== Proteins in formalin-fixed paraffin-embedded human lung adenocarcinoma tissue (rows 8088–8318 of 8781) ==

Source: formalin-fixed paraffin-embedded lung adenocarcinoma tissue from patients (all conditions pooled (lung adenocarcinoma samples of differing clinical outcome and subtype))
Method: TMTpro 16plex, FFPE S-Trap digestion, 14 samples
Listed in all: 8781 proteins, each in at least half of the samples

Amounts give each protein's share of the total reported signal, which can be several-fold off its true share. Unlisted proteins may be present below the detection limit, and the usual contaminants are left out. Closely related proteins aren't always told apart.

Rank,Gene name,Name,Amount (ppm)
8088,RPRD2,Regulation of nuclear pre-mRNA domain-containing protein 2,2
8089,ALG8,"Dolichyl pyrophosphate Glc1Man9GlcNAc2 alpha-1,3-glucosyltransferase",2
8090,PEDS1,Plasmanylethanolamine desaturase 1,2
8091,DEFA3,Neutrophil defensin 3,2
8092,MLLT6,Protein AF-17,2
8093,TNFSF10,Tumor necrosis factor ligand superfamily member 10,2
8094,ITGB7,Integrin beta-7,2
8095,MTF2,Metal-response element-binding transcription factor 2,2
8096,STEAP1,STEAP1 protein,2
8097,PHF14,PHD finger protein 14,2
8098,FAM20C,Extracellular serine/threonine protein kinase FAM20C,2
8099,SLCO3A1,Solute carrier organic anion transporter family member 3A1,2
8100,SERINC3,Serine incorporator 3,2
8101,ZBTB10,Zinc finger and BTB domain-containing protein 10,2
8102,PDCD2,Programmed cell death protein 2,2
8103,STN1,CST complex subunit STN1,2
8104,ADCY6,Adenylate cyclase type 6,2
8105,AK5,Adenylate kinase isoenzyme 5,2
8106,DNAJB9,DnaJ homolog subfamily B member 9,2
8107,SHB,SH2 domain-containing adapter protein B,2
8108,ABHD17A,Alpha/beta hydrolase domain-containing protein 17A,2
8109,RILP,Rab-interacting lysosomal protein,2
8110,C1D,Nuclear nucleic acid-binding protein C1D,2
8111,CDK16,Cyclin-dependent kinase 16,2
8112,C2orf69,Mitochondrial protein C2orf69,2
8113,CARD9,Caspase recruitment domain-containing protein 9,2
8114,RAB37,Ras-related protein Rab-37,2
8115,CST6,Cystatin-M,2
8116,ANKRD46,Ankyrin repeat domain-containing protein 46,2
8117,CAMKV,CaM kinase-like vesicle-associated protein,2
8118,SGPP2,Sphingosine-1-phosphate phosphatase 2,2
8119,LYRM9,LYR motif-containing protein 9,2
8120,CARMIL2,"Capping protein, Arp2/3 and myosin-I linker protein 2",2
8121,RAVER2,Ribonucleoprotein PTB-binding 2,2
8122,MT-CYB,Cytochrome b,2
8123,ZFYVE27,Protrudin,2
8124,C3orf38,Uncharacterized protein C3orf38,1.9
8125,KANK3,KN motif and ankyrin repeat domain-containing protein 3,1.9
8126,GAS2L1,GAS2-like protein 1,1.9
8127,NSUN6,tRNA (cytosine(72)-C(5))-methyltransferase NSUN6,1.9
8128,ABCB1,ATP-dependent translocase ABCB1,1.9
8129,RCE1,CAAX prenyl protease 2,1.9
8130,BOD1,Biorientation of chromosomes in cell division protein 1,1.9
8131,ANAPC10,Anaphase-promoting complex subunit 10,1.9
8132,BCL2,Apoptosis regulator Bcl-2,1.9
8133,MAPK8IP1,C-Jun-amino-terminal kinase-interacting protein 1,1.9
8134,EXT1,Exostosin-1,1.9
8135,NBR1,Next to BRCA1 gene 1 protein,1.9
8136,LINGO1,Leucine-rich repeat and immunoglobulin-like domain-containing nogo receptor-interacting protein 1,1.9
8137,FLVCR1,Choline/ethanolamine transporter FLVCR1,1.9
8138,FAM110A,Protein FAM110A,1.9
8139,NACC2,Nucleus accumbens-associated protein 2,1.9
8140,PHF21A,PHD finger protein 21A,1.9
8141,PIGX,"GPI alpha-1,4-mannosyltransferase I, stabilizing subunit",1.9
8142,MIB2,E3 ubiquitin-protein ligase MIB2,1.9
8143,ZHX1,Zinc fingers and homeoboxes protein 1,1.9
8144,CFHR3,Complement factor H-related protein 3,1.9
8145,ZNF48,Zinc finger protein 48,1.9
8146,RFX3,Transcription factor RFX3,1.9
8147,FLT3,Receptor-type tyrosine-protein kinase FLT3,1.9
8148,ZNF3,Zinc finger protein 3,1.9
8149,PAGR1,PAXIP1-associated glutamate-rich protein 1,1.9
8150,SDCCAG8,Serologically defined colon cancer antigen 8,1.9
8151,FAM89B,Leucine repeat adapter protein 25,1.9
8152,TRUB2,"Pseudouridylate synthase TRUB2, mitochondrial",1.9
8153,NME2P1,Putative nucleoside diphosphate kinase,1.9
8154,SLC6A17,Sodium-dependent neutral amino acid transporter SLC6A17,1.9
8155,IKZF1,DNA-binding protein Ikaros,1.9
8156,CKMT2,"Creatine kinase S-type, mitochondrial",1.9
8157,TXNL4B,Thioredoxin-like protein 4B,1.9
8158,IFT70A,Intraflagellar transport protein 70A,1.9
8159,SLC66A3,Solute carrier family 66 member 3,1.9
8160,MAP3K3,Mitogen-activated protein kinase kinase kinase 3,1.9
8161,IGF2,Insulin-like growth factor 2,1.9
8162,LAIR1,Leukocyte-associated immunoglobulin-like receptor 1,1.8
8163,GK,Glycerol kinase,1.8
8164,IGSF21,Immunoglobulin superfamily member 21,1.8
8165,FKBP14,Peptidyl-prolyl cis-trans isomerase FKBP14,1.8
8166,RBFA,"Putative ribosome-binding factor A, mitochondrial",1.8
8167,ULK1,Serine/threonine-protein kinase ULK1,1.8
8168,FOS,Protein c-Fos,1.8
8169,TMEM45B,Transmembrane protein 45B,1.8
8170,MKLN1,Muskelin,1.8
8171,PLEK2,Pleckstrin-2,1.8
8172,CHST12,Carbohydrate sulfotransferase 12,1.8
8173,JUND,Transcription factor JunD,1.8
8174,RRAD,GTP-binding protein RAD,1.8
8175,ITIH4,Inter-alpha-trypsin inhibitor heavy chain H4,1.8
8176,CHD5,Chromodomain-helicase-DNA-binding protein 5,1.8
8177,TGS1,Trimethylguanosine synthase,1.8
8178,DLG2,Disks large homolog 2,1.8
8179,BNIP3,BCL2/adenovirus E1B 19 kDa protein-interacting protein 3,1.8
8180,MARK2,Serine/threonine-protein kinase MARK2,1.8
8181,SFT2D2,Vesicle transport protein SFT2B,1.8
8182,JAK3,Tyrosine-protein kinase JAK3,1.8
8183,SLC5A6,Sodium-dependent multivitamin transporter,1.8
8184,NCAM1,Neural cell adhesion molecule 1,1.8
8185,HPN,Serine protease hepsin,1.8
8186,PATZ1,"POZ-, AT hook-, and zinc finger-containing protein 1",1.8
8187,SCG3,Secretogranin-3,1.8
8188,DNAJC30,"DnaJ homolog subfamily C member 30, mitochondrial",1.8
8189,USP30,Ubiquitin carboxyl-terminal hydrolase 30,1.8
8190,PER1,Period circadian protein homolog 1,1.8
8191,RTL8A,Retrotransposon Gag-like protein 8A,1.8
8192,FABP6,Gastrotropin,1.8
8193,TMEM184B,Transmembrane protein 184B,1.8
8194,SLC23A2,Solute carrier family 23 member 2,1.7
8195,EVA1B,Protein eva-1 homolog B,1.7
8196,EZH2,Histone-lysine N-methyltransferase EZH2,1.7
8197,TNKS2,Poly [ADP-ribose] polymerase tankyrase-2,1.7
8198,TIMM10B,Mitochondrial import inner membrane translocase subunit Tim10 B,1.7
8199,PPFIBP2,Liprin-beta-2,1.7
8200,HSD3B7,3 beta-hydroxysteroid dehydrogenase type 7,1.7
8201,SESN2,Sestrin-2,1.7
8202,SPHK2,Sphingosine kinase 2,1.7
8203,TENT5A,Terminal nucleotidyltransferase 5A,1.7
8204,GRAP,GRB2-related adapter protein,1.7
8205,CIZ1,Cip1-interacting zinc finger protein,1.7
8206,IGHV1-8,Immunoglobulin heavy variable 1-8,1.7
8207,STXBP1,Syntaxin-binding protein 1,1.7
8208,MFSD4B,Sodium-dependent glucose transporter 1,1.7
8209,PRPH,Peripherin,1.7
8210,WEE1,Wee1-like protein kinase,1.7
8211,SLC35A2,UDP-galactose translocator,1.7
8212,RASL12,Ras-like protein family member 12,1.7
8213,MSI1,RNA-binding protein Musashi homolog 1,1.7
8214,USP20,Ubiquitin carboxyl-terminal hydrolase 20,1.7
8215,SLC35C1,GDP-fucose transporter 1,1.7
8216,CCNDBP1,Cyclin-D1-binding protein 1,1.7
8217,ADGRE2,Adhesion G protein-coupled receptor E2,1.7
8218,LILRB5,Leukocyte immunoglobulin-like receptor subfamily B member 5,1.7
8219,TEX2,Testis-expressed protein 2,1.7
8220,OMA1,"Metalloendopeptidase OMA1, mitochondrial",1.7
8221,CAMKK1,Calcium/calmodulin-dependent protein kinase kinase 1,1.7
8222,TPST2,Protein-tyrosine sulfotransferase 2,1.7
8223,MARK1,Serine/threonine-protein kinase MARK1,1.7
8224,DHX32,Putative pre-mRNA-splicing factor ATP-dependent RNA helicase DHX32,1.7
8225,MAZ,Myc-associated zinc finger protein,1.7
8226,PRAG1,Inactive tyrosine-protein kinase PRAG1,1.7
8227,ZNF532,Zinc finger protein 532,1.7
8228,SNX19,Sorting nexin-19,1.7
8229,CGREF1,Cell growth regulator with EF hand domain protein 1,1.7
8230,GINS1,DNA replication complex GINS protein PSF1,1.7
8231,CUEDC2,CUE domain-containing protein 2,1.7
8232,PPP1R16A,Protein phosphatase 1 regulatory subunit 16A,1.7
8233,HSP90AA4P,Putative heat shock protein HSP 90-alpha A4,1.7
8234,ANOS1,Anosmin-1,1.7
8235,JUN,Transcription factor Jun,1.7
8236,CXCL6,C-X-C motif chemokine 6,1.7
8237,USF2,Upstream stimulatory factor 2,1.7
8238,RASSF7,Ras association domain-containing protein 7,1.7
8239,UBTD2,Ubiquitin domain-containing protein 2,1.6
8240,POLL,DNA polymerase lambda,1.6
8241,UIMC1,BRCA1-A complex subunit RAP80,1.6
8242,PHLPP1,PH domain leucine-rich repeat-containing protein phosphatase 1,1.6
8243,RUNDC1,RUN domain-containing protein 1,1.6
8244,ALPP,"Alkaline phosphatase, placental type",1.6
8245,RPS6KA2,Ribosomal protein S6 kinase alpha-2,1.6
8246,USP38,Ubiquitin carboxyl-terminal hydrolase 38,1.6
8247,GP9,Platelet glycoprotein IX,1.6
8248,FEM1B,Protein fem-1 homolog B,1.6
8249,ZFP36,mRNA decay activator protein ZFP36,1.6
8250,TRIM9,E3 ubiquitin-protein ligase TRIM9,1.6
8251,CMC1,COX assembly mitochondrial protein homolog,1.6
8252,MAP3K1,Mitogen-activated protein kinase kinase kinase 1,1.6
8253,SCN1B,Sodium channel regulatory subunit beta-1,1.6
8254,DNM1,Dynamin-1,1.6
8255,PANX1,Pannexin-1,1.6
8256,MAP7D3,MAP7 domain-containing protein 3,1.6
8257,NDUFAF6,"NADH dehydrogenase (ubiquinone) complex I, assembly factor 6",1.6
8258,UTP23,rRNA-processing protein UTP23 homolog,1.6
8259,USP15,Ubiquitin carboxyl-terminal hydrolase 15,1.6
8260,USP46,Ubiquitin carboxyl-terminal hydrolase 46,1.6
8261,RASGRP4,RAS guanyl-releasing protein 4,1.6
8262,ELAVL3,ELAV-like protein 3,1.6
8263,AFG1L,AFG1-like ATPase,1.6
8264,CYP4F12,Cytochrome P450 4F12,1.6
8265,NFIX,Nuclear factor 1 X-type,1.6
8266,SLC8A1,Sodium/calcium exchanger 1,1.6
8267,LARP6,La-related protein 6,1.6
8268,METAP2,Methionine aminopeptidase 2,1.6
8269,TPM3,Tropomyosin alpha-3 chain,1.6
8270,ANKRD39,Ankyrin repeat domain-containing protein 39,1.6
8271,BAZ2B,Bromodomain adjacent to zinc finger domain protein 2B,1.6
8272,MRNIP,MRN complex-interacting protein,1.6
8273,SDCBP2,Syntenin-2,1.6
8274,LAMB4,Laminin subunit beta-4,1.6
8275,NIPA1,Magnesium transporter NIPA1,1.6
8276,RUBCN,Run domain Beclin-1-interacting and cysteine-rich domain-containing protein,1.6
8277,JMJD8,JmjC domain-containing protein 8,1.6
8278,NHS,Actin remodeling regulator NHS,1.6
8279,TYW3,tRNA wybutosine-synthesizing protein 3 homolog,1.6
8280,MFSD5,Molybdate-anion transporter,1.5
8281,LRIG3,Leucine-rich repeats and immunoglobulin-like domains protein 3,1.5
8282,YBEY,Endoribonuclease YbeY,1.5
8283,CD2,T-cell surface antigen CD2,1.5
8284,TYW1,S-adenosyl-L-methionine-dependent tRNA 4-demethylwyosine synthase TYW1,1.5
8285,SLC38A2,Sodium-coupled neutral amino acid symporter 2,1.5
8286,VMAC,Vimentin-type intermediate filament-associated coiled-coil protein,1.5
8287,KIFC3,Kinesin-like protein KIFC3,1.5
8288,GPBP1L1,Vasculin-like protein 1,1.5
8289,TAB3,TGF-beta-activated kinase 1 and MAP3K7-binding protein 3,1.5
8290,UBTD1,Ubiquitin domain-containing protein 1,1.5
8291,PUS7L,Pseudouridylate synthase PUS7L,1.5
8292,SLC25A26,Mitochondrial S-adenosylmethionine carrier protein,1.5
8293,MFSD3,Major facilitator superfamily domain-containing protein 3,1.5
8294,LARGE2,Xylosyl- and glucuronyltransferase LARGE2,1.5
8295,GNA14,Guanine nucleotide-binding protein subunit alpha-14,1.5
8296,PHF24,PHD finger protein 24,1.5
8297,ELAPOR2,Endosome/lysosome-associated apoptosis and autophagy regulator family member 2,1.5
8298,TPST1,Protein-tyrosine sulfotransferase 1,1.5
8299,EPHX3,Epoxide hydrolase 3,1.5
8300,METTL2B,tRNA N(3)-cytidine methyltransferase METTL2B,1.5
8301,PCDHGC3,Protocadherin gamma-C3,1.5
8302,Q13748,tubulin alpha-3C/D chain,1.5
8303,DNASE1L3,Deoxyribonuclease gamma,1.5
8304,EPHB3,Ephrin type-B receptor 3,1.5
8305,TANGO6,Transport and Golgi organization protein 6 homolog,1.5
8306,FGF2,Fibroblast growth factor 2,1.5
8307,DGKQ,Diacylglycerol kinase theta,1.5
8308,WNK2,Serine/threonine-protein kinase WNK2,1.5
8309,CSNK1A1,Casein kinase I isoform alpha,1.5
8310,INO80,Chromatin-remodeling ATPase INO80,1.5
8311,TUSC1,Tumor suppressor candidate gene 1 protein,1.5
8312,FBH1,F-box DNA helicase 1,1.5
8313,GCAT,"2-amino-3-ketobutyrate coenzyme A ligase, mitochondrial",1.5
8314,RLF,Zinc finger protein Rlf,1.5
8315,ZBTB33,Transcriptional regulator Kaiso,1.5
8316,CHD9,Chromodomain-helicase-DNA-binding protein 9,1.4
8317,IRF7,Interferon regulatory factor 7,1.4
8318,PRKACG,cAMP-dependent protein kinase catalytic subunit gamma,1.4